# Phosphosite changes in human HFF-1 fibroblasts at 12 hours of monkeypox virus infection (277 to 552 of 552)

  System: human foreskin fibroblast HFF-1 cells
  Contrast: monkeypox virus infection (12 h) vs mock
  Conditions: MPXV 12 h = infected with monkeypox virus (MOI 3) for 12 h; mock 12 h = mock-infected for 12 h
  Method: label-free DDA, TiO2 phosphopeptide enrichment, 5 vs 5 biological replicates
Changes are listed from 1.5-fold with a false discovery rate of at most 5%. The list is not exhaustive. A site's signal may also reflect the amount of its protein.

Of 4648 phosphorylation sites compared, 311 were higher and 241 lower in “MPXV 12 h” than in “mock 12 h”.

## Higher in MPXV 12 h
gene	residue	accession	fold	consistent_replicates
PDLIM4	S132	P50479	2.6×	2/2
NCBP1	T21	Q09161	2.6×	2/2
PNN	S96	Q9H307	2.6×	5/5
PPP1R12C	S407	Q9BZL4	2.6×	5/5
AAK1	S846	Q2M2I8	2.6×	5/5
JUNB	S259	P17275	2.6×	5/5
DYNC1LI1	S516	Q9Y6G9	2.5×	5/5
C2orf49	S193	Q9BVC5	2.5×	5/5
PLCG1	S1248	P19174	2.5×	4/4
PUM2	T175	Q8TB72	2.5×	5/5
LMO7	S1563	Q8WWI1	2.5×	5/5
HNRNPH2/HNRNPH1	S104	P55795	2.5×	5/5
ARAF	T181	P10398	2.5×	3/3
SAFB	S601	Q15424	2.4×	5/5
OXSR1	S427	O95747	2.4×	5/5
CEP135	S1132	Q66GS9	2.4×	4/4
RBM34	S14	P42696	2.4×	5/5
YAP1	S397	P46937	2.4×	3/3
RHBDF1	S51	Q96CC6	2.4×	5/5
SAMD4A	S580	Q9UPU9	2.4×	4/4
DSP	S1127	P15924	2.4×	5/5
MAP3K3	S166	Q99759	2.3×	5/5
SRRM2	S1101	Q9UQ35	2.3×	4/4
REPS1	S709	Q96D71	2.3×	5/5
HDGFL2	S454	Q7Z4V5	2.3×	4/4
ARHGEF11	T1462	O15085	2.3×	4/4
JUNB	T255	P17275	2.3×	5/5
ZBTB21	S411	Q9ULJ3	2.3×	5/5
NFKB1	S903 and/or S907	P19838	2.3×	5/5
SIMC1	S646	Q8NDZ2	2.3×	5/5
HBS1L	S67	Q9Y450	2.3×	5/5
ARAF	S186	P10398	2.3×	4/4
TFPI2	S168	P48307	2.3×	5/5
PTPN12	S571	Q05209	2.3×	5/5
PRPF38B	S527	Q5VTL8	2.3×	5/5
EHD2	S468	Q9NZN4	2.2×	5/5
CHAMP1	S627	Q96JM3	2.2×	3/3
FBL	S124	P22087	2.2×	4/4
ARHGAP21	S881	Q5T5U3	2.2×	5/5
RSF1	S1282	Q96T23	2.2×	4/4
RSF1	T1278	Q96T23	2.2×	4/4
LMNA	T424	P02545	2.2×	5/5
TAGLN2	S163	P37802	2.2×	5/5
ASAP1	S843	Q9ULH1	2.2×	5/5
ALG3	S13	Q92685	2.2×	5/5
ATF2	T71	P15336	2.2×	5/5
ATF2	T69	P15336	2.2×	5/5
MSN	S576	P26038	2.1×	5/5
C2CD5	S293	Q86YS7	2.1×	5/5
CEP170	S1160	Q5SW79	2.1×	5/5
PPP1R18	S368	Q6NYC8	2.1×	4/4
PNN	S100	Q9H307	2.1×	5/5
MYLK	S1779	Q15746	2.1×	5/5
MAP2K2	S23	P36507	2.1×	5/5
TOP2B	S1552	Q02880	2.1×	5/5
PPP2R5D	S88	Q14738	2.1×	5/5
EIF4B	S425	P23588	2.1×	4/4
DYNC1I2	S104	Q13409	2.1×	4/4
MTDH	S298	Q86UE4	2.1×	4/4
MAP3K3	S340	Q99759	2.1×	5/5
TPR	S2155	P12270	2.1×	5/5
AMOTL2	S606	Q9Y2J4	2.1×	4/4
SHROOM3	S819	Q8TF72	2.1×	5/5
MICALL2	S726	Q8IY33	2.1×	3/3
ARFGEF2	S218	Q9Y6D5	2.1×	5/5
AKAP12	S286	Q02952	2.1×	4/4
ZSWIM8	S48	A7E2V4	2.1×	5/5
ZYX	S344	Q15942	2.1×	5/5
ARHGAP1	S50	Q07960	2.1×	5/5
FRMD4A	T906 and/or S908	Q9P2Q2	2.1×	4/4
DIDO1	S1456	Q9BTC0	2.1×	5/5
MLPH	S337	Q9BV36	2×	3/3
HOMER3	S159	Q9NSC5	2×	5/5
CDKN1A	S130	P38936	2×	5/5
ZFR	S1054	Q96KR1	2×	5/5
SAFB	S604	Q15424	2×	5/5
PRPF38B	S529	Q5VTL8	2×	5/5
PARN	S557	O95453	2×	5/5
SRPK2	S494	P78362	2×	5/5
NELFE	S115	P18615	2×	5/5
ACLY	S455	P53396	2×	5/5
NF1	S2543	P21359	2×	5/5
LSM14A	S183	Q8ND56	2×	4/4
TAOK3	S324	Q9H2K8	2×	5/5
PPFIBP1	S794	Q86W92	2×	5/5
BAG3	S386	O95817	2×	5/5
TRIM28	S473	Q13263	2×	5/5
COPA	S173	P53621	2×	5/5
EHBP1	S1058	Q8NDI1	2×	5/5
KIAA0930	S289 and/or T293	Q6ICG6	2×	5/5
MPRIP	S619	Q6WCQ1	2×	5/5
STIM2	S523	Q9P246	2×	5/5
VIM	S144	P08670	2×	5/5
SPATS2L	S452	Q9NUQ6	2×	5/5
RPS6KA4	S343	O75676	2×	4/4
RPS6KA4	S347	O75676	2×	4/4
PHLDB2	S418	Q86SQ0	2×	5/5
PHF2	S905	O75151	2×	5/5
NUP98	S612	P52948	2×	5/5
BAG3	S377	O95817	2×	5/5
DENND1A	S523	Q8TEH3	2×	5/5
FLNC	S2233	Q14315	2×	5/5
LASP1	S146	Q14847	1.9×	5/5
SHROOM3	S970	Q8TF72	1.9×	5/5
SHROOM3	S963	Q8TF72	1.9×	5/5
PDCD4	S76	Q53EL6	1.9×	5/5
SLC38A1	S56	Q9H2H9	1.9×	5/5
PLEC	S4396	Q15149	1.9×	5/5
WASF2	S308	Q9Y6W5	1.9×	5/5
PPP1R9B	S100	Q96SB3	1.9×	5/5
PLIN3	S130	O60664	1.9×	4/4
SF3B2	S309	Q13435	1.9×	5/5
ESS2	S391 and/or S395	Q96DF8	1.9×	5/5
DLC1	S523	Q96QB1	1.9×	5/5
SLC38A1	S52	Q9H2H9	1.9×	5/5
SUFU	S346	Q9UMX1	1.9×	4/4
CAP2	S309	P40123	1.9×	5/5
SNIP1	S74 and/or S76	Q8TAD8	1.9×	5/5
ATP2B1	S1182	P20020	1.9×	5/5
ACIN1	S240	Q9UKV3	1.9×	5/5
JCAD	S1304	Q9P266	1.9×	5/5
MYO10	S1883	Q9HD67	1.9×	4/4
MYO10	T1888	Q9HD67	1.9×	4/4
BLTP3B	S414	A0JNW5	1.9×	5/5
BLTP3B	S418	A0JNW5	1.9×	5/5
CTTNBP2NL	S568	Q9P2B4	1.8×	4/4
CTTNBP2NL	S563	Q9P2B4	1.8×	4/4
SLC20A1	S265 and/or S269	Q8WUM9	1.8×	5/5
PRRC2A	S761	P48634	1.8×	5/5
SGTA	S301	O43765	1.8×	4/4
RAD23B	S166	P54727	1.8×	5/5
TSC22D4	S279	Q9Y3Q8	1.8×	5/5
PDCD4	S457	Q53EL6	1.8×	5/5
SIPA1	S839	Q96FS4	1.8×	5/5
SIPA1	S837	Q96FS4	1.8×	5/5
MARCKS	S118	P29966	1.8×	5/5
AFDN	S1799	P55196	1.8×	5/5
TGFB1I1	S403	O43294	1.8×	5/5
PALM2AKAP2	S979	Q9Y2D5	1.8×	5/5
PHLDB2	S415	Q86SQ0	1.8×	5/5
WASF2	S293	Q9Y6W5	1.8×	5/5
SRRM2	S404 and/or S408	Q9UQ35	1.8×	5/5
ABLIM3	S277	O94929	1.8×	5/5
KLC1	S521	Q07866	1.8×	5/5
ARHGEF12	S1288	Q9NZN5	1.8×	5/5
BOD1L1	S2986	Q8NFC6	1.8×	5/5
CTTN	S405	Q14247	1.8×	5/5
RASA3	S827	Q14644	1.8×	5/5
UBE2V1	S146	Q13404	1.8×	5/5
MCRIP1	S21	C9JLW8	1.8×	5/5
TNKS1BP1	S435	Q9C0C2	1.8×	5/5
LRRC8A	S217	Q8IWT6	1.8×	5/5
MYLK	S1776	Q15746	1.8×	5/5
EIF4B	S459	P23588	1.7×	5/5
RBBP6	S768	Q7Z6E9	1.7×	3/3
USP15	S229	Q9Y4E8	1.7×	5/5
SH3PXD2A	S1038	Q5TCZ1	1.7×	5/5
STOM	S10	P27105	1.7×	5/5
SUFU	S342	Q9UMX1	1.7×	4/4
NEDD4	S670	P46934	1.7×	5/5
ARHGAP1	S51	Q07960	1.7×	5/5
DNAJC6	S654	O75061	1.7×	5/5
DNAJC6	S658	O75061	1.7×	5/5
CTTN	T401	Q14247	1.7×	5/5
SRGAP1	S940	Q7Z6B7	1.7×	5/5
TBC1D5	S554	Q92609	1.7×	5/5
HSPB1	S82	P04792	1.7×	5/5
ZBTB21	S714	Q9ULJ3	1.7×	5/5
ARFGEF2	S227	Q9Y6D5	1.7×	5/5
NDEL1	S194 and/or S198	Q9GZM8	1.7×	5/5
CLASP1	S600	Q7Z460	1.7×	5/5
ADAM9	S758 and/or T761	Q13443	1.7×	5/5
PRRC2B	S1132	Q5JSZ5	1.6×	4/4
EIF4B	S422	P23588	1.6×	5/5
PPP2R5D	S89 and/or S90	Q14738	1.6×	5/5
ATXN2L	S111	Q8WWM7	1.6×	5/5
OSBPL1A	S499	Q9BXW6	1.6×	5/5
COBLL1	S1070	Q53SF7	1.6×	5/5
LIMD1	S316	Q9UGP4	1.6×	5/5
TNKS1BP1	S1297	Q9C0C2	1.6×	5/5
TNS3	S776	Q68CZ2	1.6×	5/5
APBB2	S123	Q92870	1.6×	5/5
PALM2AKAP2	S624	Q9Y2D5	1.6×	5/5
GTF3C1	S1062	Q12789	1.6×	5/5
MIB2	S251	Q96AX9	1.6×	5/5
MOB1A/MOB1B	T35	Q9H8S9	1.6×	5/5
WDR20	S357 and/or S360	Q8TBZ3	1.6×	4/4
SQSTM1	S272	Q13501	1.6×	5/5
ACIN1	S243	Q9UKV3	1.5×	5/5
EIF4EBP2	S65	Q13542	1.5×	5/5
DYNC1I2	S92	Q13409	1.5×	5/5

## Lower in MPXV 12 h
gene	residue	accession	fold	consistent_replicates
PTPN14	S461	Q15678	2×	5/5
IGF2R	S2409	P11717	1.9×	4/4
FAT4	S4876	Q6V0I7	1.9×	5/5
NEXN	S365	Q0ZGT2	1.9×	4/4
NUCKS1	S181	Q9H1E3	1.9×	5/5
AHNAK	S220	Q09666	1.9×	4/4
RPLP2/RPLP1	S102	P05387	1.9×	5/5
LMNB2	T34 and/or S37	Q03252	1.9×	5/5
RPLP2/RPLP1	S105	P05387	1.9×	5/5
CASKIN2	S697 and/or S700	Q8WXE0	1.9×	5/5
TRA2B	S97	P62995	1.9×	4/4
PDS5B	T1381	Q9NTI5	1.9×	5/5
METTL3	S50	Q86U44	1.9×	5/5
SIPA1L1	S255	O43166	1.9×	5/5
LMNB1	T20 and/or S23	P20700	1.9×	5/5
LMOD1	S555	P29536	1.9×	5/5
PDHA1/PDHA2	S293	P08559	1.9×	5/5
LMNA	S12	P02545	1.9×	5/5
MAPRE2	S223	Q15555	1.9×	4/4
CTNND1	S847	O60716	1.9×	3/3
TBC1D10B	S661	Q4KMP7	1.9×	5/5
AGFG1	S181	P52594	1.9×	5/5
LMNA	S22	P02545	1.9×	5/5
SH3PXD2A	S724 and/or T731	Q5TCZ1	1.9×	5/5
DOCK7	S1438	Q96N67	1.9×	5/5
SZRD1	S37	Q7Z422	1.8×	4/4
C2CD2	S649	Q9Y426	1.8×	5/5
ENSA/ARPP19	S67	O43768	1.8×	5/5
ARHGEF7/ARHGEF6	S703	Q14155	1.8×	4/4
RECQL5	S488 and/or S491	O94762	1.8×	5/5
NSD2	T110	O96028	1.8×	3/3
TNS1	T1370	Q9HBL0	1.8×	4/4
DCP1A	T531	Q9NPI6	1.8×	5/5
DSTN	S3	P60981	1.8×	5/5
DLGAP5	S662	Q15398	1.8×	4/4
MAP4	S1073	P27816	1.8×	5/5
CSNK1D	S331	P48730	1.8×	5/5
RANBP2	S1160	P49792	1.8×	4/4
CEP170B	S986 and/or S988	Q9Y4F5	1.8×	4/4
IRS1	T446 and/or T453	P35568	1.7×	5/5
RICTOR	S1174 and/or S1177	Q6R327	1.7×	5/5
PRRX1	S21	P54821	1.7×	5/5
TRIOBP	S1955	Q9H2D6	1.7×	4/4
CCDC9B	S193	Q6ZUT6	1.7×	5/5
MARCKS	S27	P29966	1.7×	5/5
MINK1	S778	Q8N4C8	1.7×	4/4
CDC42EP1	S101 and/or S113	Q00587	1.7×	3/3
STARD10	S284	Q9Y365	1.7×	4/4
SORT1	S825	Q99523	1.7×	3/3
STK11IP	S392	Q8N1F8	1.7×	4/4
TBC1D10B	T148	Q4KMP7	1.7×	5/5
MARCKS	S163 and/or S167	P29966	1.7×	5/5
NSD2	T115	O96028	1.7×	3/3
SEPTIN9	S85	Q9UHD8	1.7×	5/5
KIF4A/KIF4B	S394	O95239	1.7×	5/5
DBN1	T331	Q16643	1.7×	4/4
CDC42EP1	S121	Q00587	1.7×	5/5
CDC42EP4	S64	Q9H3Q1	1.7×	5/5
ACBD5	S200	Q5T8D3	1.7×	5/5
AHNAK	S5448	Q09666	1.7×	5/5
BAIAP2L1	S261	Q9UHR4	1.7×	5/5
CLCC1	S509	Q96S66	1.7×	5/5
EIF4G1	S1209	Q04637	1.6×	5/5
MAP1A	S2629 and/or T2631	P78559	1.6×	5/5
MICALL1	S612	Q8N3F8	1.6×	5/5
NFX1	S154	Q12986	1.6×	5/5
RALGPS2	S308	Q86X27	1.6×	5/5
CDC42EP4	S118	Q9H3Q1	1.6×	5/5
CCDC25	S204	Q86WR0	1.6×	5/5
WWP2	S211	O00308	1.6×	5/5
TNRC18	S991 and/or S995 and/or S999	O15417	1.6×	4/4
SRRM2	S2702	Q9UQ35	1.6×	5/5
BAIAP2L1	T257	Q9UHR4	1.6×	5/5
GTF3C2	S167	Q8WUA4	1.6×	5/5
ZNF318/SRRM1/PRPF38A/…	S305 and/or S307	Q5VUA4	1.6×	4/4
TUBA1B/TUBA3E/TUBA1A/…	S48	P68363	1.6×	5/5
TMPO	S351	P42166	1.5×	5/5
SRRM2	S2706	Q9UQ35	1.5×	5/5
EPB41L1	S546 and/or T550	Q9H4G0	1.5×	5/5
DOCK1	S1743	Q14185	1.5×	5/5
MARK3	S469	P27448	1.5×	5/5
RAB11FIP5	S538	Q9BXF6	1.5×	5/5
PHLDB1	S470	Q86UU1	1.5×	5/5
ATXN2L	S339	Q8WWM7	1.5×	5/5
FOXK1	S416 and/or S420	P85037	1.5×	5/5